Prefoldin subunit 3 (EOG090X0IRH) in Daphnia magna

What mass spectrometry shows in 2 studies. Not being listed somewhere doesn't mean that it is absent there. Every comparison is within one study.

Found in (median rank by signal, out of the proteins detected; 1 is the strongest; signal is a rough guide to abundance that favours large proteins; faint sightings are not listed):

- gut — #1100 of 5000 (1 study)
- whole body — #1200 of 4400 (1 study)
- whole organism — #1400 of 2300 (1 study)